== Stx5 (Syntaxin-5) in Mus musculus ==

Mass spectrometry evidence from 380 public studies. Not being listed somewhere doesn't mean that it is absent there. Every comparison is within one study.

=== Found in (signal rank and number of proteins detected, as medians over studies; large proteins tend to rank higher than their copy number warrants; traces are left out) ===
- MIN6 cells [#480 of 8300 (1 study)]
- mini-oocytes [#790 of 6000 (1 study)]
- primary neurons [#1200 of 9200 (1 study)]
- lacrimal gland [#500 of 1500 (1 study)]
- Paneth cells (Mus musculus with Salmonella enterica) [#880 of 4600 (1 study)]
- full-grown oocytes [#810 of 3200 (2 studies, 480 to 1100)]
- Paneth cells [#1000 of 4600 (1 study)]
- cancer-associated fibroblasts [#1200 of 5500 (1 study)]
- dentate gyrus [#1100 of 4700 (1 study)]
- colon epithelium (Mus musculus with Citrobacter rodentium) [#1300 of 6300 (1 study)]
- MII oocytes [#1200 of 5200 (3 studies, 1000 to 1700)]
- late 2-cell embryo [#1200 of 5200 (2 studies, 930 to 1500)]
- germinal vesicle oocytes [#1100 of 3800 (2 studies, 690 to 1400)]
- late 1-cell embryo [#1300 of 5200 (2 studies, 960 to 1600)]
- metaphase II oocytes [#740 of 1600 (1 study)]
- intestinal crypt (Paneth cell-enriched) [#600 of 1000 (1 study)]
- muscle stem cells [#1600 of 6900 (1 study)]
- sublingual gland [#1200 of 3900 (1 study)]
- calvarial osteoblasts [#1400 of 4800 (1 study)]
- 1-cell embryo [#900 of 2000 (2 studies, 710 to 1100)]
- MH22a cells [#1600 of 6300 (1 study)]
- pancreas [#1800 of 7400 (2 studies, 1200 to 2300)]
- 2-cell embryo [#900 of 1800 (2 studies, 680 to 1100)]
- submandibular gland [#1300 of 3900 (1 study)]
- liver-recruited macrophages [#1500 of 4600 (1 study)]
- oocytes and preimplantation embryos [#1200 of 2600 (1 study)]
- B cells [#1800 of 6000 (3 studies, 1600 to 2900)]
- pancreatic islets [#1900 of 7200 (4 studies, 1400 to 2600)]
- oocytes [#1400 of 3600 (5 studies, 1100 to 3800)]
- MutuDC cells [#1900 of 6400 (1 study)]
- small intestine epithelium [#1600 of 4200 (2 studies, 1300 to 2000)]
- primary myoblasts [#1800 of 5000 (2 studies, 1600 to 2000)]
- 4-cell embryo [#1200 of 2000 (3 studies, 740 to 1600)]
- NSC-34 cells [#2100 of 6300 (1 study)]
- spinal cord macrophages [#2400 of 8400 (1 study)]
- intestinal epithelial cells [#2300 of 7300 (1 study)]
- tenocytes [#2100 of 6200 (1 study)]
- forebrain [#2300 of 7600 (1 study)]
- lung fibroblasts [#2300 of 7100 (1 study)]
- visceral adipose tissue [#2200 of 6300 (2 studies, 1600 to 2700)]
- large intestine [#2300 of 7300 (1 study)]
- activated CD4+ T cells [#1900 of 4600 (2 studies, 1800 to 1900)]
- embryo [#2000 of 5400 (2 studies, 960 to 3100)]
- fibroblasts [#2200 of 6400 (2 studies)]
- colon epithelial cells [#1900 of 4700 (5 studies, 750 to 3300)]
- T cells [#2200 of 6100 (3 studies, 2000 to 3400)]
- B16 cells [#2100 of 5600 (1 study)]
- 8-cell embryo [#1400 of 2400 (3 studies, 770 to 1900)]
- morula [#1700 of 3500 (2 studies, 1000 to 2300)]
- subcutaneous adipose tissue [#2700 of 8700 (1 study)]
- gastric epithelial cells [#1900 of 4400 (1 study)]
- brain endothelial cells [#2200 of 5500 (3 studies, 1600 to 3700)]
- frontal cortex [#2200 of 5400 (2 studies, 1600 to 2800)]
- KPK cells [#1800 of 3700 (1 study)]
- hepatoma cells [#2800 of 8600 (1 study)]
- glomeruli [#3000 of 9700 (1 study)]
- pulmonary artery smooth muscle cells [#1400 of 2200 (1 study)]
- muscle [#1800 of 3500 (1 study)]
- podocytes [#2600 of 7400 (1 study)]
- E0771 cells [#2300 of 6000 (1 study)]
- LLC cells [#2300 of 5500 (1 study)]
- prostate [#1700 of 3100 (2 studies, 1500 to 1900)]
- KP-1 cells [#1800 of 3600 (1 study)]
- cecal submucosal edema [#1400 of 2100 (1 study)]
- splenic red pulp macrophages [#2500 of 6400 (1 study)]
- proximal colon [#2400 of 5900 (1 study)]
- jejunum [#2300 of 5400 (3 studies, 2200 to 3900)]
- embryonic fibroblasts [#2500 of 6400 (22 studies, middle half 2300 to 2900)]
- iKras PDAC cells [#2300 of 5100 (1 study)]
- cortical astrocytes [#2600 of 6500 (1 study)]
- C2C12 myotubes [#2300 of 5300 (2 studies, 1600 to 3000)]
- peritoneal exudate cells [#2200 of 4700 (1 study)]
- hepatocytes [#2700 of 7100 (2 studies, 2600 to 2800)]
- small cell lung cancer cells [#2500 of 5700 (1 study)]
- glomerulus [#2800 of 7400 (2 studies, 2600 to 2900)]
- Th17 cells [#2200 of 4600 (2 studies, 2100 to 2300)]
- γδT17 cells [#2600 of 6100 (1 study)]
- naive CD8+ T cells [#2300 of 4700 (2 studies, 2200 to 2400)]
- NIH-3T3 cells [#2300 of 4900 (3 studies, 2300 to 3500)]
- liver sinusoidal endothelial cells [#2700 of 6500 (1 study)]
- liver [#2400 of 5300 (59 studies, middle half 2200 to 2900)]
- bone marrow neutrophils [#2200 of 4200 (1 study)]
- inhibitory forebrain neurons [#2100 of 3800 (1 study)]
- CLU177 cells [#2200 of 4100 (1 study)]
- naive CD4+ T cells [#2200 of 4200 (2 studies, 2000 to 2300)]
- peritoneal macrophages [#2800 of 6800 (1 study)]
- GT1-7 cells [#2100 of 3700 (1 study)]
- LM3 cells [#2600 of 5800 (1 study)]
- thoracic aorta [#3000 of 7900 (1 study)]
- distal colon [#2700 of 6000 (1 study)]
- sperm [#2300 of 4200 (1 study)]
- N9 microglia [#2800 of 6300 (1 study)]
- femur [#2800 of 6200 (1 study)]
- kidney glomerulus [#3300 of 8800 (1 study)]
- CD4+ T cells [#3000 of 7100 (6 studies, 2200 to 4800)]
- natural killer cells [#2400 of 4600 (1 study)]
- pericytes [#2500 of 5000 (1 study)]
- stomach [#3100 of 7700 (3 studies, 2400 to 3400)]
- spermatogonia [#2800 of 5900 (2 studies, 2300 to 3200)]
- osteoclasts [#2100 of 3400 (1 study)]
- bone marrow pro/pre-B cells [#2400 of 4200 (1 study)]
- lymph node T cells [#3000 of 7000 (1 study)]
- primary hepatocytes [#2600 of 4900 (2 studies, 2400 to 2700)]
- mIMCD-3 cells [#2600 of 5100 (2 studies, 2000 to 3300)]
- ileum [#2900 of 6100 (1 study)]
- cultured microglia [#3100 of 7000 (1 study)]
- pancreatic cancer organoids [#2700 of 5100 (1 study)]
- MEF cells [#2700 of 5100 (1 study)]
- embryo head [#3200 of 7400 (1 study)]
- B16-F10 cells [#3200 of 7400 (1 study)]
- spleen [#3200 of 7500 (9 studies, middle half 2900 to 4000)]
- blood progenitor cells [#3400 of 8300 (1 study)]
- blastocyst [#2700 of 5100 (2 studies, 2100 to 3300)]
- round spermatids [#3000 of 6100 (2 studies, 2900 to 3100)]
- bone marrow-derived macrophages [#3000 of 6200 (7 studies, 1700 to 3900)]
- alveolar type 2 cells [#2400 of 3700 (1 study)]
- bEnd.3 cells [#2800 of 5300 (2 studies)]
- intestinal organoids [#2800 of 5300 (2 studies, 2500 to 3100)]
- spinal cord stem cell cultures [#2700 of 4900 (1 study)]
- CD8+ T cells [#3200 of 6700 (11 studies, middle half 2400 to 3400)]
- cortical neurons [#3000 of 6000 (5 studies, 2800 to 3500)]
- thymus [#3500 of 7900 (2 studies)]
- pancreatic cancer cells [#3300 of 7100 (1 study)]
- skin fibroblasts [#2900 of 5400 (1 study)]
- left atrium [#2800 of 5300 (2 studies, 2500 to 3200)]
- activated B cells [#3500 of 7800 (2 studies, 3000 to 3900)]
- small intestine [#3000 of 6000 (2 studies, 2100 to 4000)]
- neural stem cells [#3200 of 6500 (2 studies, 2500 to 3800)]
- cerebellum [#3200 of 6700 (4 studies, 2900 to 4200)]
- right atrium [#2900 of 5500 (2 studies, 2600 to 3300)]
- colon [#2500 of 3900 (7 studies, 1600 to 3200)]
- heart left ventricle [#2800 of 5100 (2 studies, 2700 to 2900)]
- liver endothelial cells [#2500 of 4100 (1 study)]
- dorsal root ganglion [#3500 of 7900 (3 studies, 2900 to 3800)]
- Th2 cells [#3400 of 7200 (1 study)]
- astrocytes [#3300 of 6800 (2 studies, 2500 to 4100)]
- Y1 cells [#2300 of 3400 (1 study)]
- hippocampus [#3400 of 6900 (6 studies, 3000 to 4500)]
- cortical cultures (Mus musculus with Human alphaherpesvirus 1) [#2600 of 4100 (1 study)]
- pelvis [#3200 of 6100 (1 study)]
- gonadal adipose tissue [#3300 of 6400 (1 study)]
- kidney [#3300 of 6300 (14 studies, middle half 2800 to 3900)]
- embryonic stem cells [#3000 of 5400 (18 studies, middle half 2500 to 3600)]
- thalamus [#3900 of 8800 (1 study)]
- aorta [#2900 of 4800 (1 study)]
- nucleus pulposus [#2700 of 4300 (1 study)]
- brown adipose tissue [#3200 of 6000 (5 studies, 2900 to 3800)]
- prefrontal cortex [#3300 of 6200 (3 studies, 2700 to 3900)]
- bone marrow monocytes [#2700 of 4100 (1 study)]
- cytotoxic T cells [#3400 of 6700 (4 studies, 3000 to 4100)]
- intestine [#3700 of 7800 (2 studies, 3400 to 4000)]
- immortalized bone marrow-derived macrophages [#3200 of 5700 (2 studies, 2500 to 3800)]
- spinal cord neural stem cells [#3100 of 5400 (1 study)]
- lung [#3400 of 6600 (11 studies, middle half 2700 to 3700)]
- corpus callosum [#2800 of 4500 (1 study)]
- right ventricle [#3000 of 5100 (1 study)]
- somites [#3700 of 7500 (1 study)]
- ML-1 cells [#3500 of 7000 (1 study)]
- lung adenocarcinoma cells [#3200 of 5500 (1 study)]
- spleen B cells [#3300 of 5900 (2 studies, 3000 to 3500)]
- microglia [#3400 of 6300 (7 studies, 2100 to 3900)]
- anterior presomitic mesoderm [#3700 of 7500 (1 study)]
- lung neutrophils [#2800 of 4200 (1 study)]
- bone marrow [#3800 of 7600 (2 studies, 2800 to 4700)]
- soleus muscle [#3000 of 4800 (1 study)]
- cortical cultures [#2800 of 4200 (1 study)]
- striatum [#3700 of 7200 (4 studies, 3000 to 4600)]
- Ba/F3 cells [#3300 of 5700 (1 study)]
- hematopoietic progenitor cells [#3500 of 6600 (1 study)]
- kidney tubules [#3400 of 6100 (2 studies, 3000 to 3800)]
- forearm bone [#3500 of 6400 (1 study)]
- paw skin [#3600 of 6900 (2 studies, 3200 to 4000)]
- AML cells [#3300 of 5600 (1 study)]
- peritoneal mast cells [#3000 of 4700 (1 study)]
- BV-2 cells [#3800 of 7100 (2 studies, 3400 to 4200)]
- colon (Mus musculus with Citrobacter rodentium) [#3100 of 4700 (1 study)]
- posterior presomitic mesoderm [#3900 of 7400 (1 study)]
- brain [#3700 of 6900 (17 studies, middle half 3200 to 4400)]
- BMA3.1A7 cells [#3400 of 5500 (1 study)]
- RAW264.7 cells [#3400 of 5500 (2 studies, 2800 to 3900)]
- neural retina [#3600 of 6200 (2 studies, 3500 to 3600)]
- IMG microglial cells [#4000 of 7700 (2 studies, 3800 to 4200)]
- C2C12 cells [#3800 of 7200 (1 study)]
- retina [#3900 of 7300 (3 studies, 1900 to 5100)]
- embryonic cerebral cortex [#3600 of 6200 (2 studies, 3400 to 3800)]
- Hepa 1-6 cells [#4100 of 7800 (1 study)]
- cerebral cortex [#3900 of 6900 (4 studies, 3600 to 4000)]
- left ventricle [#3300 of 4900 (1 study)]
- adipose tissue [#3800 of 6500 (1 study)]
- ovary [#3900 of 6900 (2 studies, 3800 to 4000)]
- spermatocytes [#4000 of 7000 (1 study)]
- bone marrow inflammatory monocytes [#3900 of 6700 (1 study)]
- gonadal white adipocytes [#4200 of 7600 (1 study)]
- subcutaneous white adipose tissue [#3700 of 6100 (3 studies, 3400 to 3900)]
- midbrain [#3400 of 5100 (1 study)]
- cardiomyocytes [#3700 of 5800 (2 studies, 3600 to 3800)]
- cortical neurons (Mus musculus with West Nile virus) [#3400 of 4800 (1 study)]
- pancreatic epithelial cells [#3600 of 5400 (1 study)]
- epididymal white adipose tissue [#3800 of 6100 (2 studies, 3200 to 4500)]
- head [#3800 of 5800 (1 study)]
- sciatic nerve [#4200 of 7100 (2 studies, 4100 to 4400)]
- diaphragm [#4000 of 6100 (1 study)]
- J774A.1 cells [#4000 of 5900 (1 study)]
- blood myeloid cells [#4100 of 6000 (1 study)]
- testis [#4900 of 8400 (5 studies, 3500 to 6200)]
- cardiac outflow tract [#4300 of 6200 (1 study)]
- pluripotent stem cells [#4700 of 7000 (1 study)]

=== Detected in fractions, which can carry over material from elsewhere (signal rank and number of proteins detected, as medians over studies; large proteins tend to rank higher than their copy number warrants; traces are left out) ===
- intestine, integral membranes [#570 of 1900 (1 study)]

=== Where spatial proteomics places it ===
- endoplasmic reticulum-golgi intermediate compartment and cis-golgi [cortical neurons]

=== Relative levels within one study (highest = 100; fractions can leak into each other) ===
- germinal vesicle oocytes 100, 2-cell embryo 87, 1-cell embryo 87, metaphase II oocytes 81, down to blastocyst 28
- right atrium 100, left atrium 92, right ventricle 53, left ventricle 42
- late 2-cell embryo 100, 4-cell embryo 94, late 1-cell embryo 91, MII oocytes 91, down to blastocyst 35
- small intestine 100, large intestine 92, stomach 90, lung 86, down to kidney 48
- dorsal root ganglion 100, paw skin 79, dorsal spinal cord 56, sciatic nerve 46
- fractions of neural stem cells: whole 100, nucleus 96, cytosol 42
- fractions of 4T1 cells: motile vesicles 100, 2800 g pellet 66, large extracellular vesicles 46, small extracellular vesicles 32, down to blebbisomes 31

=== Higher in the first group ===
- rapamycin vs no rapamycin, both with anti-IgM + anti-CD40 + IL-4, in primary B cells from mouse lymph nodes, activated in culture: 1.9-fold (n=3)
- wild-type C. rodentium-attached cells (6 dpi) vs uninfected, in EpCAM+ colonic epithelial cells sorted from distal colon of C57BL/6 mice: 1.8-fold (n=3)
- CRM12 C. rodentium-attached cells (6 dpi) vs uninfected, in EpCAM+ colonic epithelial cells sorted from distal colon of C57BL/6 mice: 1.8-fold (n=3)
- 8 weeks high-fat diet vs 8 weeks regular chow, in epididymal visceral white adipose tissue of mice: quantified only in HFD 8 wk (n=5)
- 4 weeks high-fat diet then 4 weeks chow vs 8 weeks regular chow, in epididymal visceral white adipose tissue of mice: quantified only in HFD then chow (n=5)
- 48 h vs 0 h, in mouse embryonic stem cell-derived gastruloids: quantified only in 48 h (n=3)
- 96 h vs 0 h, in mouse embryonic stem cell-derived gastruloids: quantified only in 96 h (n=3)
- differentiated enterocyte-like state (Wnt inhibition with IWP-2) vs crypt-like state (Wnt stimulation with CHIR99021), in mini-gut organoids grown from mouse Lgr5+ intestinal stem cells in Matrigel: 1.5-fold (n=3)
- differentiated (Wnt inhibition, IWP-2) vs crypt-like (Wnt stimulation, CHIR99021), in mini-gut organoids grown in Matrigel from mouse Lgr5+ intestinal stem cells: 1.5-fold (n=3)
- DEN-induced tumor vs saline-treated liver, in mitochondria isolated from liver of adult C3H/HeJ mice: 5.9-fold (n=8)
- DEN-induced tumor vs nontumor tissue of DEN-treated mice, in mitochondria isolated from liver of adult C3H/HeJ mice: 4.2-fold (n=9)
- hepatocyte-specific Atg7 knockout vs control, in cytoplasmic fraction of livers from 3-month-old C57BL/6 mice: 1.8-fold
- hepatocyte Atg7 knockout with p62 S351A vs control, in cytoplasmic fraction of livers from 3-month-old C57BL/6 mice: 1.6-fold
- hepatocyte Atg7 knockout with p62 T352A vs control, in cytoplasmic fraction of livers from 3-month-old C57BL/6 mice: 1.7-fold
- postnatal day 5 vs day 2, in oocytes isolated from mouse ovaries: 1.9-fold (n=6)
- postnatal day 15 vs day 10, in oocytes isolated from mouse ovaries: 1.9-fold (n=6)
- 24 h 2D culture of primary hepatocytes vs whole liver, in primary hepatocytes isolated from liver of adult male C57BL/6NTac mice and 2D-cultured vs liver of adult male C57BL/6NTac mice: 1.5-fold (n=8)
- fluvastatin pre-treatment vs none, both LPS + IL-4 in cholesterol-free medium, in splenic B cells from adult C57BL/6J mice: 1.5-fold (n=4)

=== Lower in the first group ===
- blastocyst vs full-grown oocyte, in blastocysts from C57BL/6J female x PWK/PhJ male mice, cultured in vitro from 8-cell embryos vs full-grown oocytes of C57BL/6J female mice: 4.2-fold (n=2)
- CD3/CD28 activation for 48 h vs non-stimulated, empty vector, in primary CD4+ T cells from mice transduced with an empty vector: 1.5-fold (n=4)
- day 3 vs day 0 of reprogramming, CYLD-deficient, in mouse embryonic fibroblasts and early iPSC colonies during reprogramming with Yamanaka factors: 1.8-fold (n=3)
- 48 h of epiblast-like cell induction vs untreated, in mouse embryonic stem cells (E14TG2a) differentiated towards epiblast-like cells: 1.5-fold (n=4)
- 72 h of epiblast-like cell induction vs untreated, in mouse embryonic stem cells (E14TG2a) differentiated towards epiblast-like cells: 1.7-fold (n=4)
- hypoxia (2% O2, 7 days) vs normoxia (20% O2), in mouse E14 embryonic stem cells cultured without feeders: 2.9-fold (n=2)
- epiblast-like cells (48 h differentiation) vs naive embryonic stem cells, both wild type, in epiblast-like cells differentiated for 48 h from mouse J1 embryonic stem cells vs naive mouse J1 embryonic stem cells cultured in 2i/LIF: 2.8-fold (n=3)
- 4F mini-oocytes (day 21) vs in vivo fully grown oocytes, in oocyte-like cells (mini-oocytes) induced in culture from mouse embryonic stem cells vs fully grown oocytes collected from ovaries of mice: 2.1-fold (n=3)
- 8F mini-oocytes (day 21) vs in vivo fully grown oocytes, in oocyte-like cells (mini-oocytes) induced in culture from mouse embryonic stem cells vs fully grown oocytes collected from ovaries of mice: 2.3-fold (n=3)
- cycloheximide vs control, in mouse NIH/3T3 fibroblasts: 1.7-fold (n=4)
- Mov10l1 conditional knockout vs littermate control, in testes of adult mice: 1.8-fold (n=5)

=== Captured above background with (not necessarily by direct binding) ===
- FAM134B1/FAM134B2 complex pull-down vs uninduced control, in BiCAP GFP-trap pull-downs of FAM134B1-Venus fragment complexes from C2C12 myotubes: 2.3-fold (n=4)
- gamma1-COP-ultraID pull-down vs Ago2-ultraID pull-down, mock-treated, in streptavidin pull-downs from mouse P19 cells expressing gamma1-COP-ultraID vs streptavidin pull-downs from mouse P19 cells expressing ultraID-Ago2: quantified only in gamma1-COP mock (n=3)
- gamma2-COP-ultraID pull-down vs Ago2-ultraID pull-down, mock-treated, in streptavidin pull-downs from mouse P19 cells expressing gamma2-COP-ultraID vs streptavidin pull-downs from mouse P19 cells expressing ultraID-Ago2: quantified only in gamma2-COP mock (n=3)

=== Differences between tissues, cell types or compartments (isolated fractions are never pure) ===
- MoVes vs small EVs, in extracellular vesicles from mouse 4T1 breast cancer cells: 3.5-fold higher (n=3)
- MoVes vs large EVs, in extracellular vesicles from mouse 4T1 breast cancer cells: 1.9-fold higher (n=3)
- isolated brain endothelial cells vs full brain tissue, in Mus musculus: 2.5-fold higher (n=4)
- dorsal spinal cord vs dorsal root ganglia, in Mus musculus: 1.7-fold lower (n=6)
- left atrium vs left ventricle, in heart tissue of mice: 2.2-fold higher (n=3)
- liver vs brain, in Mus musculus: 1.4-fold higher (n=2)
- nucleus vs cytosol, in mouse neural stem cells: 2.3-fold higher (n=4)
- right atrium vs right ventricle, in heart tissue of mice: 1.9-fold higher (n=3)

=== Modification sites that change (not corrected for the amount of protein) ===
- Y17 phosphotyrosine (Q8K1E0): Fgfr2 lacking exon 18 vs full-length Fgfr2, in mouse NMuMG mammary epithelial cells stably expressing the indicated construct: 1.8-fold lower (n=3)
- Y265 phosphotyrosine (Q8K1E0): Fgfr2 lacking exon 18 vs full-length Fgfr2, in mouse NMuMG mammary epithelial cells stably expressing the indicated construct: 2-fold lower (n=3)